**Saccharomyces cerevisiae AVT1 (Vacuolar amino acid transporter 1)**

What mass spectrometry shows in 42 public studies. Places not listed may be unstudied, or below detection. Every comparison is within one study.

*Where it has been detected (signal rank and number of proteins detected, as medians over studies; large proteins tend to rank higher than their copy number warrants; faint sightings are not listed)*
• cultured cells [rank 2000 of 3700 (35 studies, middle half 1700 to 2300)]

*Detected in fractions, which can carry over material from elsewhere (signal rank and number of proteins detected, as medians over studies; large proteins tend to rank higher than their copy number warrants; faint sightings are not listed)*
• cultured cells, ER membranes, Elo3 immunoisolation [rank 180 of 2100 (1 study)]
• cultured cells, vacuolar membrane [rank 200 of 2600 (1 study)]
• cultured cells, carbonate-washed membranes [rank 240 of 2900 (1 study)]
• cultured cells, crude membranes [rank 600 of 3500 (1 study)]
• cultured cells, ER membranes, Rtn1 immunoisolation [rank 450 of 1600 (1 study)]
• cultured cells, 6,000 g pellet [rank 790 of 4000 (1 study)]
• cultured cells, 3,000 g pellet [rank 1100 of 3900 (1 study)]

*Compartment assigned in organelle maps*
• vacuole [yeast cells]

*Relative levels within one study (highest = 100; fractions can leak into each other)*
• fractions of cultured cells: ER membranes, Rtn1 immunoisolation 100, carbonate-washed membranes 95, crude membranes 44, whole 18
• fractions of cultured cells: 6,000 g pellet 100, 3,000 g pellet 82, 1,000 g pellet 50, 12,000 g pellet 36, down to 24,000 g pellet 9

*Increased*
• nitrogen limitation (C/N 30) vs carbon limitation, in Saccharomyces cerevisiae chemostat cultures at dilution rate 0.2 per hour: 2.1× (n=2)
• nitrogen limitation (C/N 50) vs carbon limitation, in Saccharomyces cerevisiae chemostat cultures at dilution rate 0.2 per hour: 2.7× (n=2)
• nitrogen limitation (C/N 115) vs carbon limitation, in Saccharomyces cerevisiae chemostat cultures at dilution rate 0.2 per hour: 3× (n=2)

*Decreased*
• 42 °C for 60 min vs 25 °C, Hsf1-depleted Msn2/4-deleted cells, in Saccharomyces cerevisiae cells: 2× (n=3)
• 37 °C for 60 min vs 25 °C, Hsf1-depleted Msn2/4-deleted cells, in Saccharomyces cerevisiae cells: 2.2× (n=3)
• Hsf1 depletion with Msn2/Msn4 deletion vs wild type, at 37 °C for 60 min, in Saccharomyces cerevisiae cells: 2.4× (n=3)
• pho81 deletion vs wild type, both under phosphate starvation, in Saccharomyces cerevisiae W303-derived yeast cells: 2× (n=3)
• atg13 pho81 double deletion vs wild type, both under phosphate starvation, in Saccharomyces cerevisiae W303-derived yeast cells: 2.3× (n=3)
• atg13 pho81 double deletion vs wild type, both under nitrogen starvation, in Saccharomyces cerevisiae W303-derived yeast cells: 1.6× (n=3)
• desiccated and rehydrated soluble fraction vs total lysate, in clarified lysate of Saccharomyces cerevisiae BY4742 cells from log-phase culture: 6.7× (n=3)
• 37 °C vs 23 °C in wild type, in mitochondria isolated from Saccharomyces cerevisiae YPH499 cells: 2× (n=4)

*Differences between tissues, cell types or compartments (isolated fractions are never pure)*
• Elo3-isolated ER membranes vs whole cell lysate, in Saccharomyces cerevisiae cells expressing Elo3 bait grown in SCD complete medium: 16× higher (n=3)
• Rtn1-isolated ER membranes vs whole cell lysate, in Saccharomyces cerevisiae cells expressing Rtn1 bait grown in SCD complete medium: 14× higher (n=3)

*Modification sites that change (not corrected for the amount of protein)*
• S115 phosphorylation (P47082): rapamycin for 1 h vs untreated, in npr1 deletion cells, in Saccharomyces cerevisiae cells grown in synthetic dextrose complete medium: 2.1× lower (n=3)
• S115 phosphorylation (P47082): heat shock vs exponential growth, both untreated, in Saccharomyces cerevisiae cells grown in SD medium: 2.3× higher (n=3)
• S115 phosphorylation (P47082): starvation vs exponential growth, in Saccharomyces cerevisiae BY4741 cells: 22× lower (n=2)
• S15 phosphorylation (P47082): nitrogen starvation vs exponential growth, wild type, in Saccharomyces cerevisiae wild-type cells grown in synthetic dextrose complete medium: 2.3× lower (n=6)
• S187 phosphorylation (P47082): rapamycin for 1 h vs untreated, in npr1 deletion cells, in Saccharomyces cerevisiae cells grown in synthetic dextrose complete medium: 2.8× higher (n=3)
• S187 phosphorylation (P47082): heat shock vs exponential growth, both untreated, in Saccharomyces cerevisiae cells grown in SD medium: 2.5× higher (n=3)
• S187 phosphorylation (P47082): nitrogen starvation vs exponential growth, wild type, in Saccharomyces cerevisiae wild-type cells grown in synthetic dextrose complete medium: 3.5× higher (n=6)
• S187 phosphorylation (P47082): starvation vs exponential growth, in Saccharomyces cerevisiae BY4741 cells: 8.4× lower (n=2)
• S31 phosphorylation (P47082): rim15 deletion vs wild type, both treated with rapamycin for 1 h, in Saccharomyces cerevisiae cells grown in synthetic dextrose complete medium: 3.1× higher (n=3)
• S35 phosphorylation (P47082): rapamycin for 1 h vs untreated, in npr1 deletion cells, in Saccharomyces cerevisiae cells grown in synthetic dextrose complete medium: 2.1× higher (n=3)
• S35 phosphorylation (P47082): nitrogen starvation vs exponential growth, wild type, in Saccharomyces cerevisiae wild-type cells grown in synthetic dextrose complete medium: 3.2× higher (n=6)
• S37 phosphorylation (P47082): starvation vs exponential growth, in Saccharomyces cerevisiae BY4741 cells: 8.6× lower (n=2)
• S41 phosphorylation (P47082): rapamycin for 1 h vs untreated, in npr1 deletion cells, in Saccharomyces cerevisiae cells grown in synthetic dextrose complete medium: 3.6× higher (n=3)
• S50 phosphorylation (P47082): rapamycin for 1 h vs untreated, in npr1 deletion cells, in Saccharomyces cerevisiae cells grown in synthetic dextrose complete medium: 11× lower (n=3)
• S50 phosphorylation (P47082): 8 days of starvation vs exponential growth, both untreated, in Saccharomyces cerevisiae cells grown in SD medium: 8.1× lower (n=3)
• S50 phosphorylation (P47082): heat shock vs exponential growth, both untreated, in Saccharomyces cerevisiae cells grown in SD medium: 8.5× higher (n=3)
• S50 phosphorylation (P47082): starvation vs exponential growth, in Saccharomyces cerevisiae BY4741 cells: 45× lower (n=2)
• S58 phosphorylation (P47082): rim15 deletion vs wild type, both treated with rapamycin for 1 h, in Saccharomyces cerevisiae cells grown in synthetic dextrose complete medium: 1.9× higher (n=3)
• S58 phosphorylation (P47082): rapamycin for 1 h vs untreated, in npr1 deletion cells, in Saccharomyces cerevisiae cells grown in synthetic dextrose complete medium: 5.3× higher (n=3)
• S58 phosphorylation (P47082): 8 days of starvation vs exponential growth, both untreated, in Saccharomyces cerevisiae cells grown in SD medium: 3.5× lower (n=3)
• S58 phosphorylation (P47082): heat shock vs exponential growth, both untreated, in Saccharomyces cerevisiae cells grown in SD medium: 24× higher (n=3)
• S58 phosphorylation (P47082): starvation vs exponential growth, in Saccharomyces cerevisiae BY4741 cells: 29× lower (n=2)
• S64 phosphorylation (P47082): rim15 deletion vs wild type, both treated with rapamycin for 1 h, in Saccharomyces cerevisiae cells grown in synthetic dextrose complete medium: 2.4× higher (n=3)
• S64 phosphorylation (P47082): rapamycin for 1 h vs untreated, in npr1 deletion cells, in Saccharomyces cerevisiae cells grown in synthetic dextrose complete medium: 2.7× higher (n=3)
• S64 phosphorylation (P47082): heat shock vs exponential growth, both untreated, in Saccharomyces cerevisiae cells grown in SD medium: quantified only in heat shock untreated (n=3)
• S64 phosphorylation (P47082): nitrogen starvation vs exponential growth, wild type, in Saccharomyces cerevisiae wild-type cells grown in synthetic dextrose complete medium: 3× lower (n=6)
• S71 phosphorylation (P47082): rim15 deletion vs wild type, both treated with rapamycin for 1 h, in Saccharomyces cerevisiae cells grown in synthetic dextrose complete medium: 2.2× higher (n=3)
• S71 phosphorylation (P47082): rapamycin for 1 h vs untreated, in npr1 deletion cells, in Saccharomyces cerevisiae cells grown in synthetic dextrose complete medium: 2.1× higher (n=3)
• S71 phosphorylation (P47082): nitrogen starvation vs exponential growth, wild type, in Saccharomyces cerevisiae wild-type cells grown in synthetic dextrose complete medium: 4.1× lower (n=6)
• S77 phosphorylation (P47082): nitrogen starvation vs exponential growth, wild type, in Saccharomyces cerevisiae wild-type cells grown in synthetic dextrose complete medium: 1.8× lower (n=6)
• S8 phosphorylation (P47082): 8 days of starvation vs exponential growth, both untreated, in Saccharomyces cerevisiae cells grown in SD medium: 3.3× lower (n=3)
• S8 phosphorylation (P47082): starvation vs exponential growth, in Saccharomyces cerevisiae BY4741 cells: 10× lower (n=2)
• T181 phosphorylation (P47082): rapamycin for 1 h vs untreated, in npr1 deletion cells, in Saccharomyces cerevisiae cells grown in synthetic dextrose complete medium: 8.5× lower (n=3)
• T181 phosphorylation (P47082): 8 days of starvation vs exponential growth, both untreated, in Saccharomyces cerevisiae cells grown in SD medium: quantified only in exponential untreated (n=3)
• T181 phosphorylation (P47082): nitrogen starvation vs exponential growth, wild type, in Saccharomyces cerevisiae wild-type cells grown in synthetic dextrose complete medium: 4.2× lower (n=6)
• T181 phosphorylation (P47082): starvation vs exponential growth, in Saccharomyces cerevisiae BY4741 cells: 44× lower (n=2)
• T46 phosphorylation (P47082): rapamycin for 1 h vs untreated, in npr1 deletion cells, in Saccharomyces cerevisiae cells grown in synthetic dextrose complete medium: 5.1× lower (n=3)